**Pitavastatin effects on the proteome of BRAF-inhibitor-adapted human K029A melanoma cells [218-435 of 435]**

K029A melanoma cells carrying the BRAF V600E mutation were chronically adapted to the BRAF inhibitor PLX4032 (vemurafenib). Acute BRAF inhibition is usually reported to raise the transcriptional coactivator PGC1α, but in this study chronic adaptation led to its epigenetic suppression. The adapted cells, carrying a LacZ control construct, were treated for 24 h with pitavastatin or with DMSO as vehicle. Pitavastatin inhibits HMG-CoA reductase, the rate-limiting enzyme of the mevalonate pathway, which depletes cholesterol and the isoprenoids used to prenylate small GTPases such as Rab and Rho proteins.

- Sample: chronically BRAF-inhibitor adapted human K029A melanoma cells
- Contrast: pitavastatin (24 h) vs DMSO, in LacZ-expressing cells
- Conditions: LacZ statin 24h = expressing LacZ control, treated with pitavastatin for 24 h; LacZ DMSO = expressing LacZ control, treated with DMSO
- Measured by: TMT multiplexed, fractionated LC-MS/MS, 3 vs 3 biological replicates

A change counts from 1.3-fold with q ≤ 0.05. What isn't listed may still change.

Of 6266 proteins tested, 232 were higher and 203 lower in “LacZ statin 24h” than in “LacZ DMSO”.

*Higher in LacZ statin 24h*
Gene,Protein,Factor,Same direction in,q
LAMB2,Laminin subunit beta-2,1.5x,3/3,0.002
FERMT1,Fermitin family homolog 1,1.5x,3/3,0.002
LAMA5,Laminin subunit alpha-5,1.5x,3/3,0.002
SDC4,Syndecan-4,1.5x,3/3,0.008
EMP3,Epithelial membrane protein 3,1.5x,3/3,0.02
SFT2D2,Vesicle transport protein SFT2B,1.5x,3/3,0.002
LRP8,Low-density lipoprotein receptor-related protein 8,1.5x,3/3,0.001
UXS1,UDP-glucuronic acid decarboxylase 1,1.5x,3/3,0.03
CAPG,Macrophage-capping protein,1.5x,3/3,0.001
EHD2,EH domain-containing protein 2,1.5x,3/3,0.0006
CEMIP2,Cell surface hyaluronidase CEMIP2,1.5x,3/3,0.004
PDE2A,"cGMP-dependent 3',5'-cyclic phosphodiesterase",1.5x,3/3,0.04
ADAMTS1,A disintegrin and metalloproteinase with thrombospondin motifs 1,1.4x,3/3,0.002
FAM114A1,Protein NOXP20,1.4x,3/3,0.02
KDR,Vascular endothelial growth factor receptor 2,1.4x,3/3,0.002
IREB2,Iron-responsive element-binding protein 2,1.4x,3/3,0.0009
GSN,Gelsolin,1.4x,3/3,0.002
KCNN4,Intermediate conductance calcium-activated potassium channel protein 4,1.4x,3/3,0.02
NDRG1,Protein NDRG1,1.4x,3/3,0.002
LDLR,Low-density lipoprotein receptor,1.4x,3/3,0.002
ITGA6,Integrin alpha-6,1.4x,3/3,0.0009
PNPLA8,Calcium-independent phospholipase A2-gamma,1.4x,3/3,0.003
PACC1,Proton-activated chloride channel,1.4x,3/3,0.01
F13A1,Coagulation factor XIII A chain,1.4x,3/3,0.001
TNFRSF21,Tumor necrosis factor receptor superfamily member 21,1.4x,3/3,0.03
MYO1E,Unconventional myosin-Ie,1.4x,3/3,0.004
PLD3,5'-3' exonuclease PLD3,1.4x,3/3,0.003
EPHB4,Ephrin type-B receptor 4,1.4x,3/3,0.004
PLEKHG5,Pleckstrin homology domain-containing family G member 5,1.4x,3/3,0.007
ABCD1,ATP-binding cassette sub-family D member 1,1.4x,3/3,0.003
RAB7A,Ras-related protein Rab-7a,1.4x,3/3,0.002
CPEB4,Cytoplasmic polyadenylation element-binding protein 4,1.4x,3/3,0.01
PLEKHB2,Pleckstrin homology domain-containing family B member 2,1.4x,3/3,0.005
SAMD9,Sterile alpha motif domain-containing protein 9,1.4x,3/3,0.003
TMTC2,Protein O-mannosyl-transferase TMTC2,1.4x,3/3,0.04
ITGB3,Integrin beta-3,1.4x,3/3,0.0009
CERK,Ceramide kinase,1.4x,3/3,0.03
HLA-C,"HLA class I histocompatibility antigen, C alpha chain",1.4x,3/3,0.003
ANXA4,Annexin A4,1.4x,3/3,0.003
ENDOD1,Endonuclease domain-containing 1 protein,1.4x,3/3,0.001
MELTF,Melanotransferrin,1.4x,3/3,0.004
MFSD12,Major facilitator superfamily domain-containing protein 12,1.4x,3/3,0.01
SYNJ2,Synaptojanin-2,1.4x,3/3,0.008
FREM2,FRAS1-related extracellular matrix protein 2,1.4x,3/3,0.04
LTBP3,Latent-transforming growth factor beta-binding protein 3,1.4x,3/3,0.007
MIA-RAB4B,"HCG2044074, isoform CRA_c",1.4x,3/3,0.02
QSOX1,Sulfhydryl oxidase 1,1.4x,3/3,0.003
ANO1,Anoctamin-1,1.4x,3/3,0.001
SPRY4,Protein sprouty homolog 4,1.4x,3/3,0.003
U3KQV3,PPM-type phosphatase domain-containing protein,1.4x,3/3,0.04
SERINC3,Serine incorporator 3,1.4x,3/3,0.02
CUL7,Cullin-7,1.4x,3/3,0.02
CD63,CD63 antigen,1.4x,3/3,0.008
PTGFRN,Prostaglandin F2 receptor negative regulator,1.4x,3/3,0.02
IGSF8,Immunoglobulin superfamily member 8,1.4x,3/3,0.03
SSH1,Protein phosphatase Slingshot homolog 1,1.4x,3/3,0.01
LTBR,Tumor necrosis factor receptor superfamily member 3,1.4x,3/3,0.01
SLC4A2,Anion exchange protein 2,1.4x,3/3,0.002
GNE,Bifunctional UDP-N-acetylglucosamine 2-epimerase/N-acetylmannosamine kinase,1.4x,3/3,0.001
AGRN,Agrin,1.4x,3/3,0.003
SLC7A11,Cystine/glutamate transporter,1.4x,3/3,0.004
ADIPOR1,Adiponectin receptor protein 1,1.4x,3/3,0.005
NRP2,Neuropilin-2,1.4x,3/3,0.001
DGKA,Diacylglycerol kinase alpha,1.4x,3/3,0.001
CPPED1,Serine/threonine-protein phosphatase CPPED1,1.4x,3/3,0.01
GJB1,Gap junction beta-1 protein,1.4x,3/3,0.02
ANTXR1,Anthrax toxin receptor 1,1.4x,3/3,0.03
ZNF385A,Zinc finger protein 385A,1.4x,3/3,0.03
PDK3,"[Pyruvate dehydrogenase (acetyl-transferring)] kinase isozyme 3, mitochondrial",1.4x,3/3,0.01
SLC44A1,Choline transporter-like protein 1,1.4x,3/3,0.05
FGD4,"FYVE, RhoGEF and PH domain-containing protein 4",1.4x,3/3,0.002
JAK2,Tyrosine-protein kinase JAK2,1.4x,3/3,0.02
ADAM10,Disintegrin and metalloproteinase domain-containing protein 10,1.4x,3/3,0.007
ADD3,Gamma-adducin,1.4x,3/3,0.001
L1CAM,Neural cell adhesion molecule L1,1.3x,3/3,0.001
ITPR2,"Inositol 1,4,5-trisphosphate-gated calcium channel ITPR2",1.3x,3/3,0.007
B3GNT2,"N-acetyllactosaminide beta-1,3-N-acetylglucosaminyltransferase 2",1.3x,3/3,0.03
SFXN3,Sideroflexin,1.3x,3/3,0.005
LRP1,Prolow-density lipoprotein receptor-related protein 1,1.3x,3/3,0.002
EHHADH,Peroxisomal bifunctional enzyme,1.3x,3/3,0.006
MFN1,Mitofusin-1,1.3x,3/3,0.02
TNFRSF10B,Tumor necrosis factor receptor superfamily member 10B,1.3x,3/3,0.01
ADAMTS4,A disintegrin and metalloproteinase with thrombospondin motifs 4,1.3x,3/3,0.005
APAF1,Apoptotic protease-activating factor 1,1.3x,3/3,0.02
HLA-DQB1,"HLA class II histocompatibility antigen, DQ beta 1 chain",1.3x,3/3,0.009
ITGAV,Integrin alpha-V,1.3x,3/3,0.01
APOBEC3G,DNA dC->dU-editing enzyme APOBEC-3G,1.3x,3/3,0.03
BCAS3,BCAS3 microtubule associated cell migration factor,1.3x,3/3,0.002
SEMA3B,Semaphorin-3B,1.3x,3/3,0.001
ANPEP,Aminopeptidase N,1.3x,3/3,0.003
ARL8A,ADP-ribosylation factor-like protein 8A,1.3x,3/3,0.02
ARMCX3,Armadillo repeat-containing X-linked protein 3,1.3x,3/3,0.03
RASA1,Ras GTPase-activating protein 1,1.3x,3/3,0.004
YPEL5,Protein yippee-like 5,1.3x,3/3,0.05
DLGAP4,Disks large-associated protein 4,1.3x,3/3,0.01
BMPR1A,Bone morphogenetic protein receptor type-1A,1.3x,3/3,0.03
CCPG1,Cell cycle progression protein 1,1.3x,3/3,0.004
EXD2,Exonuclease 3'-5' domain-containing protein 2,1.3x,3/3,0.04
DOCK11,Dedicator of cytokinesis protein 11,1.3x,3/3,0.04
GPRC5A,Retinoic acid-induced protein 3,1.3x,3/3,0.02
SEMA3C,Semaphorin-3C,1.3x,3/3,0.009
PHLDA1,Pleckstrin homology-like domain family A member 1,1.3x,3/3,0.008
PYGB,"Glycogen phosphorylase, brain form",1.3x,3/3,0.003
TMOD2,Tropomodulin-2,1.3x,3/3,0.02
ZFP36L1,mRNA decay activator protein ZFP36L1,1.3x,3/3,0.007
SEC24D,Protein transport protein Sec24D,1.3x,3/3,0.005
SYTL4,Synaptotagmin-like protein 4,1.3x,3/3,0.03
PRSS23,Serine protease 23,1.3x,3/3,0.008
PLSCR3,Phospholipid scramblase 3,1.3x,3/3,0.02
HAGH,"Hydroxyacylglutathione hydrolase, mitochondrial",1.3x,3/3,0.01
B2M,Beta-2-microglobulin,1.3x,3/3,0.05
SLC38A2,Sodium-coupled neutral amino acid symporter 2,1.3x,3/3,0.003
SLC12A2,Solute carrier family 12 member 2,1.3x,3/3,0.01
JUP,Junction plakoglobin,1.3x,3/3,0.02
PSEN1,Presenilin-1,1.3x,3/3,0.003
DNASE1L1,Deoxyribonuclease-1-like 1,1.3x,3/3,0.008
TRIM47,E3 ubiquitin-protein ligase TRIM47,1.3x,3/3,0.01
SELENOS,Selenoprotein S,1.3x,3/3,0.008
ULBP2,UL16-binding protein 2,1.3x,3/3,0.02
TMEM168,Transmembrane protein 168,1.3x,3/3,0.02
PRKCD,Protein kinase C delta type,1.3x,3/3,0.002
FAT1,Protocadherin Fat 1,1.3x,3/3,0.009
ADCY6,Adenylate cyclase type 6,1.3x,3/3,0.03

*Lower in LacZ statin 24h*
Gene name,Protein,Factor,Same direction in,q
SKA2,Spindle and kinetochore-associated protein 2,1.4x,3/3,0.003
ATAD2,ATPase family AAA domain-containing protein 2,1.4x,3/3,0.008
COQ5,"2-methoxy-6-polyprenyl-1,4-benzoquinol methylase, mitochondrial",1.4x,3/3,0.002
UCK2,Uridine-cytidine kinase 2,1.4x,3/3,0.03
MMADHC,"Methylmalonic aciduria and homocystinuria type D protein, mitochondrial",1.4x,3/3,0.02
RBM18,Probable RNA-binding protein 18,1.4x,3/3,0.02
DCAF15,DDB1- and CUL4-associated factor 15,1.4x,3/3,0.004
CDK4,Cyclin-dependent kinase 4,1.4x,3/3,0.001
DDX24,ATP-dependent RNA helicase DDX24,1.4x,3/3,0.03
COQ8A,"Atypical kinase COQ8A, mitochondrial",1.4x,3/3,0.02
TUT1,Speckle targeted PIP5K1A-regulated poly(A) polymerase,1.4x,3/3,0.002
CCNB2,G2/mitotic-specific cyclin-B2,1.4x,3/3,0.002
MCM8,DNA helicase MCM8,1.4x,3/3,0.01
CHEK1,Serine/threonine-protein kinase Chk1,1.4x,3/3,0.001
CTNNAL1,Alpha-catulin,1.4x,3/3,0.002
NTHL1,Endonuclease III-like protein 1,1.4x,3/3,0.02
CNN3,Calponin-3,1.4x,3/3,0.01
USF2,"cDNA FLJ60670, highly similar to Upstream stimulatory factor 2",1.4x,3/3,0.004
AJUBA,LIM domain-containing protein ajuba,1.4x,3/3,0.02
CDCA7L,Cell division cycle-associated 7-like protein,1.4x,3/3,0.01
CENPU,Centromere protein U,1.4x,3/3,0.04
SMTN,Smoothelin,1.4x,3/3,0.02
BRCA1,Breast cancer type 1 susceptibility protein,1.4x,3/3,0.04
RRP36,Ribosomal RNA processing protein 36 homolog,1.4x,3/3,0.02
TCEANC2,Transcription elongation factor A N-terminal and central domain-containing protein 2,1.4x,3/3,0.006
CCDC137,Coiled-coil domain-containing protein 137,1.4x,3/3,0.03
LIMCH1,LIM and calponin homology domains-containing protein 1,1.4x,3/3,0.001
ASPM,Abnormal spindle-like microcephaly-associated protein,1.4x,3/3,0.006
FDFT1,Squalene synthase,1.4x,3/3,0.008
LRR1,Leucine-rich repeat protein 1,1.4x,3/3,0.04
RRP15,RRP15-like protein,1.4x,3/3,0.03
TFDP1,Transcription factor Dp-1,1.4x,3/3,0.003
DLX2,Homeobox protein DLX-2,1.4x,3/3,0.03
SPAG5,Sperm-associated antigen 5,1.4x,3/3,0.006
ELK3,ETS domain-containing protein Elk-3,1.4x,3/3,0.04
AURKA,Aurora kinase A,1.4x,3/3,0.003
AURKB,Aurora kinase B,1.4x,3/3,0.002
WDR46,WD repeat-containing protein 46,1.4x,3/3,0.05
KNL1,Outer kinetochore KNL1 complex subunit KNL1,1.4x,3/3,0.002
COA7,Cytochrome c oxidase assembly factor 7,1.4x,3/3,0.002
TYMS,Thymidylate synthase,1.4x,3/3,0.02
GALNT14,Polypeptide N-acetylgalactosaminyltransferase 14,1.4x,3/3,0.03
MELK,Maternal embryonic leucine zipper kinase,1.4x,3/3,0.004
TTK,Dual specificity protein kinase TTK,1.4x,3/3,0.004
NR2F2,COUP transcription factor 2,1.4x,3/3,0.009
WRAP73,WD repeat-containing protein WRAP73,1.4x,3/3,0.008
XAGE1A,X antigen family member 1,1.4x,3/3,0.007
TEDC1,Tubulin epsilon and delta complex protein 1,1.4x,3/3,0.009
ZMAT2,Zinc finger matrin-type protein 2,1.4x,3/3,0.003
GGA2,ADP-ribosylation factor-binding protein GGA2,1.4x,3/3,0.001
DIAPH3,Protein diaphanous homolog 3,1.4x,3/3,0.008
TNS2,Tensin-2,1.4x,3/3,0.005
PMS1,PMS1 protein homolog 1,1.4x,3/3,0.004
PPAN-P2RY11,HCG2039996,1.3x,3/3,0.05
SYDE1,Rho GTPase-activating protein SYDE1,1.3x,3/3,0.02
RAB34,Ras-related protein Rab-34,1.3x,3/3,0.002
TRIM62,E3 ubiquitin-protein ligase TRIM62,1.3x,3/3,0.03
DONSON,Protein downstream neighbor of Son,1.3x,3/3,0.01
IRF2,Interferon regulatory factor 2,1.3x,3/3,0.04
DDX49,Probable ATP-dependent RNA helicase DDX49,1.3x,3/3,0.04
PRR11,Proline-rich protein 11,1.3x,3/3,0.006
PRAME,Melanoma antigen preferentially expressed in tumors,1.3x,3/3,0.004
GNAI1,Guanine nucleotide-binding protein G(i) subunit alpha-1,1.3x,3/3,0.03
DHFR,Dihydrofolate reductase,1.3x,3/3,0.001
MCM3,DNA replication licensing factor MCM3,1.3x,3/3,0.02
PDE1C,"Dual specificity calcium/calmodulin-dependent 3',5'-cyclic nucleotide phosphodiesterase 1C",1.3x,3/3,0.001
DCAF13,DDB1- and CUL4-associated factor 13,1.3x,3/3,0.009
SCNM1,Sodium channel modifier 1,1.3x,3/3,0.008
KLF10,Krueppel-like factor 10,1.3x,3/3,0.05
RAB23,Ras-related protein Rab-23,1.3x,3/3,0.02
TSEN34,tRNA-splicing endonuclease subunit Sen34,1.3x,3/3,0.01
DHX33,ATP-dependent RNA helicase DHX33,1.3x,3/3,0.007
CGN,Cingulin,1.3x,3/3,0.03
BIRC5,Baculoviral IAP repeat-containing protein 5,1.3x,3/3,0.03
POLR1G,DNA-directed RNA polymerase I subunit RPA34,1.3x,3/3,0.01
DDX11L8,Putative ATP-dependent DNA helicase DDX11-like protein 8,1.3x,3/3,0.002
DCTPP1,dCTP pyrophosphatase 1,1.3x,3/3,0.01
STEEP1,STING ER exit protein,1.3x,3/3,0.01
MB21D2,Nucleotidyltransferase MB21D2,1.3x,3/3,0.03
CDC25C,M-phase inducer phosphatase 3,1.3x,3/3,0.02
MAD2L1,Mitotic spindle assembly checkpoint protein MAD2A,1.3x,3/3,0.007
ESPL1,Separin,1.3x,3/3,0.03
PRIM1,DNA primase small subunit,1.3x,3/3,0.003
MORF4L1,Mortality factor 4-like protein 1,1.3x,3/3,0.02
RPF1,Ribosome production factor 1,1.3x,3/3,0.02
CDC123,Translation initiation factor eIF2 assembly protein,1.3x,3/3,0.03
METTL5,Methyltransferase-like protein 5,1.3x,3/3,0.02
OSER1,Oxidative stress-responsive serine-rich protein 1,1.3x,3/3,0.01
UTP11,Probable U3 small nucleolar RNA-associated protein 11,1.3x,3/3,0.04
SPC24,Kinetochore protein Spc24,1.3x,3/3,0.02
MND1,Meiotic nuclear division protein 1 homolog,1.3x,3/3,0.05
RAP2B,Ras-related protein Rap-2b,1.3x,3/3,0.03
ZNF507,ZNF507 protein,1.3x,3/3,0.009
GPBP1,"GC-rich promoter binding protein 1, isoform CRA_c",1.3x,3/3,0.02
NOP53,Ribosome biogenesis protein NOP53,1.3x,3/3,0.002